Title: Cuedc1 – CUE domain-containing protein 1 in Mus musculus

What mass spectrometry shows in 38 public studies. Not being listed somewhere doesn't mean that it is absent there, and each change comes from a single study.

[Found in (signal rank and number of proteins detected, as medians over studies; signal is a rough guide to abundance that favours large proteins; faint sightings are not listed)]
  glomerulus	no. 2600 of 7400 (2 studies, 2100 to 3000)
  mast cells	no. 2900 of 6600 (1 study)
  soleus muscle	no. 2600 of 4800 (1 study)
  aorta	no. 2700 of 4400 (3 studies, 2200 to 2900)
  skeletal muscle	no. 2800 of 4600 (5 studies, 1600 to 6000)
  cortical neurons	no. 3700 of 7700 (2 studies, 2100 to 5300)
  kidney glomerulus	no. 4100 of 8800 (1 study)
  visceral adipose tissue	no. 3600 of 6300 (2 studies, 2200 to 5000)
  heart	no. 3100 of 4600 (3 studies, 2700 to 3600)
  lung	no. 3500 of 5800 (2 studies, 1600 to 5400)
  large intestine	no. 4000 of 7300 (1 study)
  subcutaneous adipose tissue	no. 3700 of 6200 (2 studies, 2400 to 5000)
  cerebral cortex	no. 3900 of 6800 (2 studies, 3700 to 4100)
  gonadal adipose tissue	no. 3800 of 6400 (1 study)
  hypothalamus	no. 4000 of 6300 (3 studies, 3700 to 4100)
  retina	no. 4500 of 7700 (1 study)
  glomeruli	no. 5100 of 9700 (1 study)
  tenocytes	no. 4200 of 6200 (1 study)
  thoracic aorta	no. 4900 of 7900 (1 study)
  intestine	no. 5100 of 7800 (2 studies)
  stomach	no. 5300 of 8000 (2 studies, 4800 to 5700)
  embryo head	no. 5200 of 7400 (1 study)
  colon	no. 6100 of 8800 (1 study)

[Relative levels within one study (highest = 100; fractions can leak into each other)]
  skeletal muscle 100, heart 64, gonadal adipose tissue 42, large intestine 41, down to kidney 21

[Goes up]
  Dot1l knockout vs wild type — mouse CD8 T cells activated and expanded in culture for 8 days — 2.1x (n=4)
  SGC-0946 vs DMSO — mouse CD8 T cells activated and expanded in culture for 8 days — 1.8x (n=4)
  50 nM rapamycin (40 h) vs DMSO in Ctu1 knockout cells — mouse EPP2 pancreatic cancer cells with doxycycline-induced Cas9 — 1.6x (n=5)
  high-fat diet-induced obesity vs chow-fed control — inguinal white adipose tissue of adult male C57BL/6J mice — 2.8x (n=5)
  IL-4 vs untreated — cultured primary mouse mast cells — 2.1x (n=4)
  IgE and IL-4 vs untreated — cultured primary mouse mast cells — 2x (n=4)
  IL-4 and IL-33 vs untreated — cultured primary mouse mast cells — 2.3x (n=4)
  IgE, IL-4 and IL-33 vs untreated — cultured primary mouse mast cells — 1.8x (n=4)
  osmotic stress (sucrose 450 mosm/L, 24 h) vs control medium, both mock transfected — mouse embryonic fibroblast (MEF) cells — 2x (n=5)

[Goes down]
  4 weeks vs 1 week of age — brain of C57BL/6J mice — 2x (n=9)
  COX10 knockout vs wild type — gastrocnemius muscle of adult male mice — 2.2x (n=3)

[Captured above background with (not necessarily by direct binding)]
  APEX2-CDK3 proximity labeling vs control AAV — biotin-phenol proximity-labeled streptavidin pull-downs from AAV-infected primary mouse cortical neurons — quantified only in APEX2-CDK3 (n=3)

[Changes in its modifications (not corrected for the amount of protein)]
  S10 phosphorylation (Q8R3V6): ruxolitinib and EPO vs EPO alone, wild-type JAK2 — mouse Ba/F3 pro-B cells expressing JAK2 — 3.4x lower (n=4)
  S40 phosphorylation (Q8R3V6): ruxolitinib and EPO vs EPO alone, wild-type JAK2 — mouse Ba/F3 pro-B cells expressing JAK2 — 2.5x lower (n=4)
  Y232 phosphotyrosine (Q8R3V6): Fgfr2 lacking exon 18 vs full-length Fgfr2 — mouse NMuMG mammary epithelial cells stably expressing the indicated construct — 2.7x higher (n=3)